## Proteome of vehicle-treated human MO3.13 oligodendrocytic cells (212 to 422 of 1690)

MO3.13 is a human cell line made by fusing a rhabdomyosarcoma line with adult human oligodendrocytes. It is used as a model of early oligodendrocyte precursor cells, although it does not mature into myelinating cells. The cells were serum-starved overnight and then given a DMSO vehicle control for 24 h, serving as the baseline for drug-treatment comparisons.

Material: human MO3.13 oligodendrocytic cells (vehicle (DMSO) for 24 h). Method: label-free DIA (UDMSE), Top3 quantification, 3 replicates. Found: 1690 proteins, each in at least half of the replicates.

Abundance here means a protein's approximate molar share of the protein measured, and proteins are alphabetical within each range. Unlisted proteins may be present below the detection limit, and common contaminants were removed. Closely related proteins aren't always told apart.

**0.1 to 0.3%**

| symbol | protein id | description |
| --- | --- | --- |
| AARS1 | P49588 | Alanine--tRNA ligase, cytoplasmic |
| ATP2A2 | P16615 | Sarcoplasmic/endoplasmic reticulum calcium ATPase 2 |
| CAP1 | Q01518 | Adenylyl cyclase-associated protein 1 |
| COPB2 | P35606 | Coatomer subunit beta' |
| COPG1 | Q9Y678 | Coatomer subunit gamma-1 |
| CSE1L | P55060 | Exportin-2 |
| DDX39B | Q13838 | Spliceosome RNA helicase DDX39B |
| EEF1B2 | P24534 | Elongation factor 1-beta |
| EZR | P15311 | Ezrin |
| GLS | O94925 | Glutaminase kidney isoform, mitochondrial |
| H2AJ/H2AC11/H2AC6/… | Q9BTM1 | Histone H2A.J |
| H2AZ2/H2AZ1 | Q71UI9 | Histone H2A.V |
| HMGCS1/HMGCS2 | Q01581 | Hydroxymethylglutaryl-CoA synthase, cytoplasmic |
| MCM6 | Q14566 | DNA replication licensing factor MCM6 |
| PFN1 | P07737 | Profilin-1 |
| PGAM1/PGAM2 | P18669 | Phosphoglycerate mutase 1 |
| PUF60 | Q9UHX1 | Poly(U)-binding-splicing factor PUF60 |
| RPL7 | P18124 | Large ribosomal subunit protein uL30 |
| RPLP1 | P05386 | Large ribosomal subunit protein P1 |
| SEPTIN11 | Q9NVA2 | Septin-11 |
| SMARCB1 | Q12824 | SWI/SNF-related matrix-associated actin-dependent regulator of chromatin subfamily B member 1 |
| TUBB4B | P68371 | Tubulin beta-4B chain |
| YBX1 | P67809 | Y-box-binding protein 1 |

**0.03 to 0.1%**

| gene name | accession | protein |
| --- | --- | --- |
| ABCF1 | Q8NE71 | ATP-binding cassette sub-family F member 1 |
| ACIN1/YAP1 | Q9UKV3 | Apoptotic chromatin condensation inducer in the nucleus |
| ACTN1 | P12814 | Alpha-actinin-1 |
| ACTR3 | P61158 | Actin-related protein 3 |
| ADSL | P30566 | Adenylosuccinate lyase |
| AHCY | P23526 | Adenosylhomocysteinase |
| AHCYL2 | Q96HN2 | Adenosylhomocysteinase 3 |
| ALDH7A1 | P49419 | Alpha-aminoadipic semialdehyde dehydrogenase |
| ALYREF | Q86V81 | THO complex subunit 4 |
| APEX1 | P27695 | DNA repair nuclease/redox regulator APEX1 |
| ARCN1 | P48444 | Coatomer subunit delta |
| ARHGDIA | P52565 | Rho GDP-dissociation inhibitor 1 |
| ARPC5 | O15511 | Actin-related protein 2/3 complex subunit 5 |
| ASNS | P08243 | Asparagine synthetase [glutamine-hydrolyzing] |
| ATP6V1A | P38606 | V-type proton ATPase catalytic subunit A |
| CALD1 | Q05682 | Caldesmon |
| CAND1 | Q86VP6 | Cullin-associated NEDD8-dissociated protein 1 |
| CAP2 | P40123 | Adenylyl cyclase-associated protein 2 |
| CAPRIN1 | Q14444 | Caprin-1 |
| CBS | P35520 | Cystathionine beta-synthase |
| CCAR2 | Q8N163 | Cell cycle and apoptosis regulator protein 2 |
| CDK17 | Q00537 | Cyclin-dependent kinase 17 |
| CDK6/CDK14/FYN/… | Q00534 | Cyclin-dependent kinase 6 |
| CEP290 | O15078 | Centrosomal protein of 290 kDa |
| CLIC1 | O00299 | Chloride intracellular channel protein 1 |
| COL3A1 | P02461 | Collagen alpha-1(III) chain |
| COLGALT1 | Q8NBJ5 | Procollagen galactosyltransferase 1 |
| CROCC/CROCCP3/CROCCP2 | Q5TZA2 | Rootletin |
| CTNNA1 | P35221 | Catenin alpha-1 |
| CTSD | P07339 | Cathepsin D |
| CTTN | Q14247 | Src substrate cortactin |
| CUL4B | Q13620 | Cullin-4B |
| DDAH1 | O94760 | N(G),N(G)-dimethylarginine dimethylaminohydrolase 1 |
| DDB1 | Q16531 | DNA damage-binding protein 1 |
| DDX1 | Q92499 | ATP-dependent RNA helicase DDX1 |
| DDX19A/DDX19B | Q9NUU7 | ATP-dependent RNA helicase DDX19A |
| DGCR6/DGCR6L | Q14129 | Protein DGCR6 |
| DOCK10 | Q96BY6 | Dedicator of cytokinesis protein 10 |
| DPYSL4 | O14531 | Dihydropyrimidinase-related protein 4 |
| EFTUD2 | Q15029 | 116 kDa U5 small nuclear ribonucleoprotein component |
| EIF2S3 | P41091 | Eukaryotic translation initiation factor 2 subunit 3 |
| EIF3A/CCDC186/NFKBIL1 | Q14152 | Eukaryotic translation initiation factor 3 subunit A |
| EIF3C | Q99613 | Eukaryotic translation initiation factor 3 subunit C |
| EIF3E | P60228 | Eukaryotic translation initiation factor 3 subunit E |
| EIF3H | O15372 | Eukaryotic translation initiation factor 3 subunit H |
| EIF3I | Q13347 | Eukaryotic translation initiation factor 3 subunit I |
| EIF4B | P23588 | Eukaryotic translation initiation factor 4B |
| EIF4G1 | Q04637 | Eukaryotic translation initiation factor 4 gamma 1 |
| ELAVL1 | Q15717 | ELAV-like protein 1 |
| ENO3 | P13929 | Beta-enolase |
| EPRS1 | P07814 | Bifunctional glutamate/proline--tRNA ligase |
| FDFT1 | P37268 | Squalene synthase |
| FXR1 | P51114 | RNA-binding protein FXR1 |
| GANAB | Q14697 | Neutral alpha-glucosidase AB |
| GARS1 | P41250 | Glycine--tRNA ligase |
| GLUD1 | P00367 | Glutamate dehydrogenase 1, mitochondrial |
| GOLM1 | Q8NBJ4 | Golgi membrane protein 1 |
| GOT2 | P00505 | Aspartate aminotransferase, mitochondrial |
| GSPT1/GSPT2 | P15170 | Eukaryotic peptide chain release factor GTP-binding subunit ERF3A |
| GTF2I | P78347 | General transcription factor II-I |
| H1-2/H1-4/H1-3/… | P16403 | Histone H1.2 |
| H2AC20/H2AC18 | Q16777 | Histone H2A type 2-C |
| H3C1/H3-4/H3-5 | P68431 | Histone H3.1 |
| H4C1 | P62805 | Histone H4 |
| HDGF | P51858 | Hepatoma-derived growth factor |
| HNRNPF | P52597 | Heterogeneous nuclear ribonucleoprotein F |
| HNRNPH2 | P55795 | Heterogeneous nuclear ribonucleoprotein H2 |
| HNRNPUL2 | Q1KMD3 | Heterogeneous nuclear ribonucleoprotein U-like protein 2 |
| HSD17B10 | Q99714 | 3-hydroxyacyl-CoA dehydrogenase type-2 |
| HSP90AB4P | Q58FF6 | Putative heat shock protein HSP 90-beta 4 |
| HSPH1/MAP7/LYRM7 | Q92598 | Heat shock protein 105 kDa |
| IFT81 | Q8WYA0 | Intraflagellar transport protein 81 homolog |
| IGF2R | P11717 | Cation-independent mannose-6-phosphate receptor |
| IMMT | Q16891 | MICOS complex subunit MIC60 |
| JAKMIP3 | Q5VZ66 | Janus kinase and microtubule-interacting protein 3 |
| KARS1 | Q15046 | Lysine--tRNA ligase |
| KIF5B | P33176 | Kinesin-1 heavy chain |
| KPNB1 | Q14974 | Importin subunit beta-1 |
| LDHC | P07864 | L-lactate dehydrogenase C chain |
| LMAN1 | P49257 | Protein ERGIC-53 |
| LMNB2 | Q03252 | Lamin-B2 |
| LTA4H | P09960 | Leukotriene A-4 hydrolase |
| MACROH2A1 | O75367 | Core histone macro-H2A.1 |
| MAP2 | P11137 | Microtubule-associated protein 2 |
| MCM2 | P49736 | DNA replication licensing factor MCM2 |
| MCM3 | P25205 | DNA replication licensing factor MCM3 |
| MCM4 | P33991 | DNA replication licensing factor MCM4 |
| MCM5 | P33992 | DNA replication licensing factor MCM5 |
| MCM7 | P33993 | DNA replication licensing factor MCM7 |
| MSN | P26038 | Moesin |
| MTHFD1 | P11586 | C-1-tetrahydrofolate synthase, cytoplasmic |
| MYH9 | P35579 | Myosin-9 |
| NAP1L1 | P55209 | Nucleosome assembly protein 1-like 1 |
| NASP | P49321 | Nuclear autoantigenic sperm protein |
| NEFH | P12036 | Neurofilament heavy polypeptide |
| NOP56 | O00567 | Nucleolar protein 56 |
| NOP58 | Q9Y2X3 | Nucleolar protein 58 |
| NUDC | Q9Y266 | Nuclear migration protein nudC |
| NUP93 | Q8N1F7 | Nuclear pore complex protein Nup93 |
| P4HA1 | P13674 | Prolyl 4-hydroxylase subunit alpha-1 |
| PABPC1/PABPC3/PABPC4L | P11940 | Polyadenylate-binding protein 1 |
| PABPC4 | Q13310 | Polyadenylate-binding protein 4 |
| PCBP1 | Q15365 | Poly(rC)-binding protein 1 |
| PCBP2 | Q15366 | Poly(rC)-binding protein 2 |
| PES1 | O00541 | Pescadillo homolog |
| PHB2 | Q99623 | Prohibitin-2 |
| PLIN3 | O60664 | Perilipin-3 |
| PLOD1 | Q02809 | Procollagen-lysine,2-oxoglutarate 5-dioxygenase 1 |
| PLOD2 | O00469 | Procollagen-lysine,2-oxoglutarate 5-dioxygenase 2 |
| PLOD3 | O60568 | Multifunctional procollagen lysine hydroxylase and glycosyltransferase LH3 |
| PMPCB | O75439 | Mitochondrial-processing peptidase subunit beta |
| PPIB | P23284 | Peptidyl-prolyl cis-trans isomerase B |
| PPP2R1A/PPP2R1B | P30153 | Serine/threonine-protein phosphatase 2A 65 kDa regulatory subunit A alpha isoform |
| PRDX2 | P32119 | Peroxiredoxin-2 |
| PRDX3 | P30048 | Thioredoxin-dependent peroxide reductase, mitochondrial |
| PRDX6 | P30041 | Peroxiredoxin-6 |
| PSAT1 | Q9Y617 | Phosphoserine aminotransferase |
| PSMB6 | P28072 | Proteasome subunit beta type-6 |
| PSMC1 | P62191 | 26S proteasome regulatory subunit 4 |
| PSMC2 | P35998 | 26S proteasome regulatory subunit 7 |
| PSMC4 | P43686 | 26S proteasome regulatory subunit 6B |
| PSME3 | P61289 | Proteasome activator complex subunit 3 |
| PTBP1 | P26599 | Polypyrimidine tract-binding protein 1 |
| PYGB | P11216 | Glycogen phosphorylase, brain form |
| RAB7A | P51149 | Ras-related protein Rab-7a |
| RALY | Q9UKM9 | RNA-binding protein Raly |
| RANBP1 | P43487 | Ran-specific GTPase-activating protein |
| RANGAP1 | P46060 | Ran GTPase-activating protein 1 |
| RARS1 | P54136 | Arginine--tRNA ligase, cytoplasmic |
| RBBP7 | Q16576 | Histone-binding protein RBBP7 |
| RBM14 | Q96PK6 | RNA-binding protein 14 |
| RCN1 | Q15293 | Reticulocalbin-1 |
| RIC8A | Q9NPQ8 | Chaperone Ric-8A |
| RPL13 | P26373 | Large ribosomal subunit protein eL13 |
| RPL18A | Q02543 | Large ribosomal subunit protein eL20 |
| RPL3 | P39023 | Large ribosomal subunit protein uL3 |
| RPL4 | P36578 | Large ribosomal subunit protein uL4 |
| RPL7A | P62424 | Large ribosomal subunit protein eL8 |
| RPLP0 | P05388 | Large ribosomal subunit protein uL10 |
| RPS18 | P62269 | Small ribosomal subunit protein uS13 |
| RPS3A | P61247 | Small ribosomal subunit protein eS1 |
| RPS4X | P62701 | Small ribosomal subunit protein eS4, X isoform |
| RPS9 | P46781 | Small ribosomal subunit protein uS4 |
| RPSA | P08865 | Small ribosomal subunit protein uS2 |
| RRBP1 | Q9P2E9 | Ribosome-binding protein 1 |
| RUVBL2 | Q9Y230 | RuvB-like 2 |
| SAFB | Q15424 | Scaffold attachment factor B1 |
| SARS1 | P49591 | Serine--tRNA ligase, cytoplasmic |
| SEC23A/SEC23B | Q15436 | Protein transport protein Sec23A |
| SEPTIN2 | Q15019 | Septin-2 |
| SERPINI1 | Q99574 | Neuroserpin |
| SF3A1 | Q15459 | Splicing factor 3A subunit 1 |
| SF3B1 | O75533 | Splicing factor 3B subunit 1 |
| SHMT2 | P34897 | Serine hydroxymethyltransferase, mitochondrial |
| SNRNP200 | O75643 | U5 small nuclear ribonucleoprotein 200 kDa helicase |
| SNRNP70 | P08621 | U1 small nuclear ribonucleoprotein 70 kDa |
| SNX1 | Q13596 | Sorting nexin-1 |
| SPTAN1/MAP3K1/NET1/… | Q13813 | Spectrin alpha chain, non-erythrocytic 1 |
| SRRM2 | Q9UQ35 | Serine/arginine repetitive matrix protein 2 |
| SRSF2 | Q01130 | Serine/arginine-rich splicing factor 2 |
| SRSF7 | Q16629 | Serine/arginine-rich splicing factor 7 |
| STMN1/STMN2 | P16949 | Stathmin |
| STRAP | Q9Y3F4 | Serine-threonine kinase receptor-associated protein |
| SUMO2/SUMO3/SUMO4 | P61956 | Small ubiquitin-related modifier 2 |
| TAF1A | Q15573 | TATA box-binding protein-associated factor RNA polymerase I subunit A |
| TCERG1 | O14776 | Transcription elongation regulator 1 |
| TGOLN2 | O43493 | Trans-Golgi network integral membrane protein 2 |
| THRAP3 | Q9Y2W1 | Thyroid hormone receptor-associated protein 3 |
| TLN1 | Q9Y490 | Talin-1 |
| TLN2 | Q9Y4G6 | Talin-2 |
| TMPO | P42167 | Lamina-associated polypeptide 2, isoforms beta/gamma |
| TOP1 | P11387 | DNA topoisomerase 1 |
| TP53BP1 | Q12888 | TP53-binding protein 1 |
| TPM1 | P09493 | Tropomyosin alpha-1 chain |
| TPM2 | P07951 | Tropomyosin beta chain |
| TPT1 | P13693 | Translationally-controlled tumor protein |
| TRA2B | P62995 | Transformer-2 protein homolog beta |
| TUBB2B | Q9BVA1 | Tubulin beta-2B chain |
| TUBB3 | Q13509 | Tubulin beta-3 chain |
| U2AF2 | P26368 | Splicing factor U2AF 65 kDa subunit |
| UGGT1 | Q9NYU2 | UDP-glucose:glycoprotein glucosyltransferase 1 |
| VAPA | Q9P0L0 | Vesicle-associated membrane protein-associated protein A |
| WWC3 | Q9ULE0 | Protein WWC3 |
| XPNPEP3 | Q9NQH7 | Xaa-Pro aminopeptidase 3 |
| XPO1 | O14980 | Exportin-1 |
| YWHAB | P31946 | 14-3-3 protein beta/alpha |
| ZKSCAN7 | Q9P0L1 | Zinc finger protein with KRAB and SCAN domains 7 |
| ZYX | Q15942 | Zyxin |